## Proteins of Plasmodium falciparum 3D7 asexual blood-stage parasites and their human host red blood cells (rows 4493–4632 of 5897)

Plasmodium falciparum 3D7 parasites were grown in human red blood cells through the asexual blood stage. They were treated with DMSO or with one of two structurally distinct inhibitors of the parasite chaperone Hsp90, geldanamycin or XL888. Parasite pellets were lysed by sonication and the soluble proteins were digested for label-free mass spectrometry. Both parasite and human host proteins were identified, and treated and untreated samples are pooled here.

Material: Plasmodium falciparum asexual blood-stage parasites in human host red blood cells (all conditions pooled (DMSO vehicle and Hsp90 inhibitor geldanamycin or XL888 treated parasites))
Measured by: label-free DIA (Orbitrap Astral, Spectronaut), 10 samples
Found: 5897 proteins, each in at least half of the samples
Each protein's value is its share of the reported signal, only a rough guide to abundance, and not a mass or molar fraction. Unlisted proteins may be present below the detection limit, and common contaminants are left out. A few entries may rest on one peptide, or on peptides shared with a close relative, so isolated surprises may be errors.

| rank | gene name | accession | protein name | matched species | abundance (ppm) | detected in |
| --- | --- | --- | --- | --- | --- | --- |
| 4493 | HELLS | Q9NRZ9 | Lymphoid-specific helicase | Homo sapiens | 19 | 7/10 |
| 4494 | ATE1 | O95260 | Arginyl-tRNA--protein transferase 1 | Homo sapiens | 19 | 10/10 |
| 4495 | PF3D7_1224700 | Q8I5H0 | Asparagine-rich protein | Plasmodium falciparum | 19 | 10/10 |
| 4496 | PF3D7_0219700 | O96272 | Plasmodium RESA N-terminal domain-containing protein | Plasmodium falciparum | 19 | 10/10 |
| 4497 | PAK2 | Q13177 | Serine/threonine-protein kinase PAK 2 | Homo sapiens | 19 | 10/10 |
| 4498 | PF3D7_1422300 | C6S3I0 | DnaJ protein, putative | Plasmodium falciparum | 19 | 10/10 |
| 4499 | HCLS1 | P14317 | Hematopoietic lineage cell-specific protein | Homo sapiens | 19 | 10/10 |
| 4500 | TRNT1 | Q96Q11 | CCA tRNA nucleotidyltransferase 1, mitochondrial | Homo sapiens | 19 | 9/10 |
| 4501 | BTN2A1 | Q7KYR7 | Butyrophilin subfamily 2 member A1 | Homo sapiens | 19 | 10/10 |
| 4502 | PF3D7_1250800 | Q8I4S6 | DNA repair protein rhp16, putative | Plasmodium falciparum | 19 | 10/10 |
| 4503 | GAB1 | Q13480 | GRB2-associated-binding protein 1 | Homo sapiens | 19 | 8/10 |
| 4504 | PF3D7_0216200 | O96240 | DNA/RNA-binding protein Alba-like domain-containing protein | Plasmodium falciparum | 19 | 10/10 |
| 4505 | PF3D7_1321100 | C0H5C8 | Protein kinase domain-containing protein | Plasmodium falciparum | 19 | 10/10 |
| 4506 | PF3D7_1413400 | Q8ILW1 | 30S ribosomal protein S9, putative | Plasmodium falciparum | 19 | 10/10 |
| 4507 | PHPT1 | Q9NRX4 | 14 kDa phosphohistidine phosphatase | Homo sapiens | 19 | 10/10 |
| 4508 | GATD1 | Q8NB37 | Glutamine amidotransferase-like class 1 domain-containing protein 1 | Homo sapiens | 19 | 10/10 |
| 4509 | IQGAP1 | P46940 | Ras GTPase-activating-like protein IQGAP1 | Homo sapiens | 19 | 10/10 |
| 4510 | ASL | P04424 | Argininosuccinate lyase | Homo sapiens | 19 | 10/10 |
| 4511 | FUCA1 | P04066 | Tissue alpha-L-fucosidase | Homo sapiens | 19 | 7/10 |
| 4512 | TRX3 | Q4VWQ3 | Thioredoxin 3 | Plasmodium falciparum | 19 | 10/10 |
| 4513 | MICAL3 | Q7RTP6 | [F-actin]-monooxygenase MICAL3 | Homo sapiens | 19 | 10/10 |
| 4514 | PF3D7_0523900 | C0H4G1 | MerC domain-containing protein, putative | Plasmodium falciparum | 19 | 10/10 |
| 4515 | CHAC2 | Q8WUX2 | Glutathione-specific gamma-glutamylcyclotransferase 2 | Homo sapiens | 19 | 8/10 |
| 4516 | PF3D7_0622300 | C6KT60 | Vacuolar transporter chaperone, putative | Plasmodium falciparum | 19 | 10/10 |
| 4517 | ERLIN2 | O94905 | Erlin-2 | Homo sapiens | 19 | 10/10 |
| 4518 | ATP6V1D | Q9Y5K8 | V-type proton ATPase subunit D | Homo sapiens | 19 | 10/10 |
| 4519 | LGALS3 | P17931 | Galectin-3 | Homo sapiens | 19 | 10/10 |
| 4520 | PF3D7_1226000 | Q8I5F7 | Uncharacterized protein | Plasmodium falciparum | 19 | 10/10 |
| 4521 | ANO10 | Q9NW15 | Anoctamin-10 | Homo sapiens | 19 | 10/10 |
| 4522 | MOB2 | Q70IA6 | MOB kinase activator 2 | Homo sapiens | 19 | 10/10 |
| 4523 | PF3D7_0323600 | O97305 | BSD domain-containing protein | Plasmodium falciparum | 19 | 10/10 |
| 4524 | PF3D7_0501400 | Q8I486 | Interspersed repeat antigen | Plasmodium falciparum | 19 | 10/10 |
| 4525 | SERPINF1 | P36955 | Pigment epithelium-derived factor | Homo sapiens | 19 | 10/10 |
| 4526 | PF3D7_1362000 | A0A5K1K922 | Cytochrome c oxidase subunit ApiCOX24, putative | Plasmodium falciparum | 19 | 10/10 |
| 4527 | BAG1 | Q99933 | BAG family molecular chaperone regulator 1 | Homo sapiens | 19 | 10/10 |
| 4528 | AKR1C3 | P42330 | Aldo-keto reductase family 1 member C3 | Homo sapiens | 19 | 10/10 |
| 4529 | PF3D7_0603000 | C6KSN0 | Sde2 N-terminal ubiquitin domain-containing protein | Plasmodium falciparum | 19 | 10/10 |
| 4530 | EHD4 | Q9H223 | EH domain-containing protein 4 | Homo sapiens | 19 | 7/10 |
| 4531 | ARHGDIB | P52566 | Rho GDP-dissociation inhibitor 2 | Homo sapiens | 19 | 10/10 |
| 4532 | ORC1 | Q8I615 | Origin recognition complex subunit 1 | Plasmodium falciparum | 19 | 10/10 |
| 4533 | SMPDL3B | Q92485 | Acid sphingomyelinase-like phosphodiesterase 3b | Homo sapiens | 19 | 10/10 |
| 4534 | PF3D7_0212000 | O96200 | GDP-fructose:GMP antiporter, putative | Plasmodium falciparum | 19 | 9/10 |
| 4535 | PF3D7_1334100 | A0A5K1K8V1 | Origin recognition complex subunit 1 | Plasmodium falciparum | 19 | 10/10 |
| 4536 | RPS13 | P62277 | Small ribosomal subunit protein uS15 | Homo sapiens | 19 | 10/10 |
| 4537 | RAB12 | Q6IQ22 | Ras-related protein Rab-12 | Homo sapiens | 19 | 10/10 |
| 4538 | PF3D7_1357400 | A0A5K1K8N6 | DUF4211 domain-containing protein | Plasmodium falciparum | 19 | 10/10 |
| 4539 | GP1BB | P13224 | Platelet glycoprotein Ib beta chain | Homo sapiens | 18 | 7/10 |
| 4540 | COPZ1 | P61923 | Coatomer subunit zeta-1 | Homo sapiens | 18 | 10/10 |
| 4541 | PF3D7_1225900 | Q8I5F8 | Uncharacterized protein | Plasmodium falciparum | 18 | 10/10 |
| 4542 | PF3D7_0717200 | C0H4N2 | Uncharacterized protein | Plasmodium falciparum | 18 | 10/10 |
| 4543 | PF3D7_1208800 | Q8I5W0 | Zinc finger protein, putative | Plasmodium falciparum | 18 | 10/10 |
| 4544 | PF3D7_0509900 | Q8I405 | Uncharacterized protein | Plasmodium falciparum | 18 | 10/10 |
| 4545 | CLINT1 | Q14677 | Clathrin interactor 1 | Homo sapiens | 18 | 10/10 |
| 4546 | PF3D7_0622900 | C6KT65 | AP2 domain transcription factor AP2Tel | Plasmodium falciparum | 18 | 10/10 |
| 4547 | PF3D7_1252900 | Q8I4Q7 | Plasmodium RESA N-terminal domain-containing protein | Plasmodium falciparum | 18 | 10/10 |
| 4548 | UMPS | P11172 | Uridine 5'-monophosphate synthase | Homo sapiens | 18 | 10/10 |
| 4549 | PF3D7_1305200 | Q8IER4 | AP2 domain transcription factor, putative | Plasmodium falciparum | 18 | 10/10 |
| 4550 | PF3D7_1437600 | Q8IL90 | Heptatricopeptide repeat-containing protein | Plasmodium falciparum | 18 | 10/10 |
| 4551 | PRKAA1 | Q13131 | 5'-AMP-activated protein kinase catalytic subunit alpha-1 | Homo sapiens | 18 | 10/10 |
| 4552 | PF3D7_1315300 | Q8IEG2 | Uncharacterized protein | Plasmodium falciparum | 18 | 10/10 |
| 4553 | COX5A | P20674 | Cytochrome c oxidase subunit 5A, mitochondrial | Homo sapiens | 18 | 9/10 |
| 4554 | PF3D7_1405700 | Q8IM37 | RING zinc finger protein, putative | Plasmodium falciparum | 18 | 10/10 |
| 4555 | CHIC2 | Q9UKJ5 | Cysteine-rich hydrophobic domain-containing protein 2 | Homo sapiens | 18 | 10/10 |
| 4556 | PF3D7_0210800 | O96190 | Uncharacterized protein | Plasmodium falciparum | 18 | 10/10 |
| 4557 | PF3D7_0601600 | C6KSL8 | Tetratricopeptide repeat protein, putative | Plasmodium falciparum | 18 | 10/10 |
| 4558 | PF3D7_0503000 | C0H4C3 | Large ribosomal subunit protein bL28c | Plasmodium falciparum | 18 | 10/10 |
| 4559 | AKR1B1 | P15121 | Aldo-keto reductase family 1 member B1 | Homo sapiens | 18 | 10/10 |
| 4560 | CNPY2 | Q9Y2B0 | Protein canopy homolog 2 | Homo sapiens | 18 | 10/10 |
| 4561 | PCNP | Q8WW12 | PEST proteolytic signal-containing nuclear protein | Homo sapiens | 18 | 10/10 |
| 4562 | PF3D7_1417100 | Q8ILS5 | HRDC domain-containing protein | Plasmodium falciparum | 18 | 10/10 |
| 4563 | PF3D7_1339400 | A0A5K1K8V5 | Cytochrome c oxidase subunit ApiCOX14, putative | Plasmodium falciparum | 18 | 10/10 |
| 4564 | PF3D7_0937400 | Q8I2E6 | Rifin | Plasmodium falciparum | 18 | 10/10 |
| 4565 | ITGB3 | P05106 | Integrin beta-3 | Homo sapiens | 18 | 10/10 |
| 4566 | PF3D7_0416300 | Q8I1S4 | DNA helicase | Plasmodium falciparum | 18 | 10/10 |
| 4567 | PF3D7_1138700 | Q8IHX8 | Uncharacterized protein | Plasmodium falciparum | 18 | 10/10 |
| 4568 | OTUD6B | Q8N6M0 | Deubiquitinase OTUD6B | Homo sapiens | 18 | 10/10 |
| 4569 | NR2C2AP | Q86WQ0 | Nuclear receptor 2C2-associated protein | Homo sapiens | 18 | 10/10 |
| 4570 | VPS29 | Q9UBQ0 | Vacuolar protein sorting-associated protein 29 | Homo sapiens | 18 | 10/10 |
| 4571 | PF3D7_1137500 | Q8IHZ0 | Apicoplast ribosomal protein S14p/S29e, putative | Plasmodium falciparum | 18 | 10/10 |
| 4572 | USP47 | Q96K76 | Ubiquitin carboxyl-terminal hydrolase 47 | Homo sapiens | 18 | 10/10 |
| 4573 | CYB5B | O43169 | Cytochrome b5 type B | Homo sapiens | 18 | 10/10 |
| 4574 | WBP2 | Q969T9 | WW domain-binding protein 2 | Homo sapiens | 18 | 10/10 |
| 4575 | PF3D7_1478100 | Q8IK54 | Uncharacterized protein | Plasmodium falciparum | 18 | 10/10 |
| 4576 | PF3D7_0307800 | O77318 | PDZ domain-containing protein | Plasmodium falciparum | 18 | 10/10 |
| 4577 | PF3D7_0607600 | C6KSS4 | Spindle assembly abnormal protein 6, putative | Plasmodium falciparum | 18 | 10/10 |
| 4578 | SEPTIN11 | Q9NVA2 | Septin-11 | Homo sapiens | 18 | 10/10 |
| 4579 | EIF4A2 | Q14240 | Eukaryotic initiation factor 4A-II | Homo sapiens | 18 | 10/10 |
| 4580 | PRXL2B | Q8TBF2 | Prostamide/prostaglandin F synthase | Homo sapiens | 18 | 10/10 |
| 4581 | PSMG2 | Q969U7 | Proteasome assembly chaperone 2 | Homo sapiens | 18 | 10/10 |
| 4582 | PF3D7_0207900 | O96166 | Serine repeat antigen 2 | Plasmodium falciparum | 18 | 10/10 |
| 4583 | PF3D7_0413800 | Q8I1U9 | 50S ribosomal protein L10, putative | Plasmodium falciparum | 18 | 10/10 |
| 4584 | LRRC20 | Q8TCA0 | Leucine-rich repeat-containing protein 20 | Homo sapiens | 18 | 10/10 |
| 4585 | PF3D7_1126600 | Q8II98 | Steryl ester hydrolase, putative | Plasmodium falciparum | 18 | 8/10 |
| 4586 | PF3D7_0425500 | Q8IFL0 | Stevor | Plasmodium falciparum | 18 | 10/10 |
| 4587 | RPL13A | P40429 | Large ribosomal subunit protein uL13 | Homo sapiens | 18 | 9/10 |
| 4588 | PF3D7_1003700 | Q8IK00 | Exonuclease 1 | Plasmodium falciparum | 18 | 10/10 |
| 4589 | PF3D7_1445500 | Q8IL18 | Nuclear nucleic acid-binding protein C1D | Plasmodium falciparum | 18 | 10/10 |
| 4590 | PF3D7_1035500 | Q8IJ54 | Merozoite surface protein 6 | Plasmodium falciparum | 18 | 10/10 |
| 4591 | LBR | Q14739 | Delta(14)-sterol reductase LBR | Homo sapiens | 18 | 8/10 |
| 4592 | PF3D7_1112600 | Q8IIN7 | ATPase, putative | Plasmodium falciparum | 18 | 10/10 |
| 4593 | PF3D7_0821100 | C0H4W5 | Protein kinase 1 | Plasmodium falciparum | 18 | 10/10 |
| 4594 | KPNA3 | O00505 | Importin subunit alpha-4 | Homo sapiens | 18 | 10/10 |
| 4595 | PF3D7_0727300 | Q8IBI4 | DNA (Cytosine-5)-methyltransferase | Plasmodium falciparum | 18 | 7/10 |
| 4596 | K1 | Q8I5E6 | Potassium channel K1 | Plasmodium falciparum | 18 | 10/10 |
| 4597 | PF3D7_1111000 | Q8IIQ2 | tRNA m5C-methyltransferase, putative | Plasmodium falciparum | 18 | 10/10 |
| 4598 | ELOC | Q15369 | Elongin-C | Homo sapiens | 18 | 10/10 |
| 4599 | LCN2 | P80188 | Neutrophil gelatinase-associated lipocalin | Homo sapiens | 18 | 10/10 |
| 4600 | RPL27 | P61353 | Large ribosomal subunit protein eL27 | Homo sapiens | 18 | 10/10 |
| 4601 | Sir2A | Q8IE47 | NAD-dependent protein deacylase Sir2A | Plasmodium falciparum | 18 | 10/10 |
| 4602 | PF3D7_1467100 | Q8IKG6 | DNA-3-methyladenine glycosylase II | Plasmodium falciparum | 18 | 10/10 |
| 4603 | ARPC5L | Q9BPX5 | Actin-related protein 2/3 complex subunit 5-like protein | Homo sapiens | 18 | 10/10 |
| 4604 | LRRC47 | Q8N1G4 | Leucine-rich repeat-containing protein 47 | Homo sapiens | 18 | 10/10 |
| 4605 | LRRC8A | Q8IWT6 | Volume-regulated anion channel subunit LRRC8A | Homo sapiens | 18 | 10/10 |
| 4606 | RPS3A | P61247 | Small ribosomal subunit protein eS1 | Homo sapiens | 18 | 10/10 |
| 4607 | PF3D7_1410900 | Q8ILY6 | Ribosome maturation protein SBDS, putative | Plasmodium falciparum | 18 | 10/10 |
| 4608 | PF3D7_1350700 | A0A5K1K930 | N6-adenine-specific methylase, putative | Plasmodium falciparum | 18 | 10/10 |
| 4609 | PF3D7_1308500 | Q8IEN0 | Phosphoribulokinase/uridine kinase domain-containing protein | Plasmodium falciparum | 18 | 10/10 |
| 4610 | PF3D7_0902300 | Q8I3C5 | non-specific serine/threonine protein kinase | Plasmodium falciparum | 18 | 10/10 |
| 4611 | PF3D7_0626900 | C6KTA5 | Mitochondrial ribosomal protein L46, putative | Plasmodium falciparum | 18 | 10/10 |
| 4612 | GGCT | O75223 | Gamma-glutamylcyclotransferase | Homo sapiens | 18 | 9/10 |
| 4613 | FTL | P02792 | Ferritin light chain | Homo sapiens | 18 | 10/10 |
| 4614 | PF3D7_1018000 | Q8I715 | tRNA pseudouridine synthase, putative | Plasmodium falciparum | 18 | 10/10 |
| 4615 | PF3D7_1470000 | C6S3K2 | Ubiquitin-like protein ATG12 | Plasmodium falciparum | 18 | 10/10 |
| 4616 | FDPS | P14324 | Farnesyl pyrophosphate synthase | Homo sapiens | 18 | 10/10 |
| 4617 | PF3D7_0936100 | Q8I2F9 | Early transcribed membrane protein | Plasmodium falciparum | 18 | 9/10 |
| 4618 | KCMF1 | Q9P0J7 | E3 ubiquitin-protein ligase KCMF1 | Homo sapiens | 18 | 10/10 |
| 4619 | ARL8A | Q96BM9 | ADP-ribosylation factor-like protein 8A | Homo sapiens | 18 | 10/10 |
| 4620 | PF3D7_0531200 | Q8I3F6 | Ribosomal protein S16, mitochondrial, putative | Plasmodium falciparum | 18 | 10/10 |
| 4621 | MAGOH | P61326 | Protein mago nashi homolog | Homo sapiens | 18 | 8/10 |
| 4622 | HNRNPM | P52272 | Heterogeneous nuclear ribonucleoprotein M | Homo sapiens | 18 | 10/10 |
| 4623 | CAPN7 | Q9Y6W3 | Calpain-7 | Homo sapiens | 18 | 8/10 |
| 4624 | NGLY1 | Q96IV0 | Peptide-N(4)-(N-acetyl-beta-glucosaminyl)asparagine amidase | Homo sapiens | 18 | 10/10 |
| 4625 | PF3D7_0704700 | Q8IC23 | Phosphopantetheine adenylyltransferase, putative | Plasmodium falciparum | 18 | 10/10 |
| 4626 | PF3D7_0526300 | Q8I3K2 | WD repeat-containing protein 55, putative | Plasmodium falciparum | 18 | 10/10 |
| 4627 | AKT1S1 | Q96B36 | Proline-rich AKT1 substrate 1 | Homo sapiens | 18 | 10/10 |
| 4628 | TMEM245 | Q9H330 | Transmembrane protein 245 | Homo sapiens | 17 | 10/10 |
| 4629 | PF3D7_1244400 | Q8I4Y7 | RNA-binding protein, putative | Plasmodium falciparum | 17 | 10/10 |
| 4630 | CLN8 | Q9UBY8 | Protein CLN8 | Homo sapiens | 17 | 8/10 |
| 4631 | P3H1 | Q32P28 | Prolyl 3-hydroxylase 1 | Homo sapiens | 17 | 10/10 |
| 4632 | PF3D7_1352900 | Q8IDH1 | Fam-f protein | Plasmodium falciparum | 17 | 10/10 |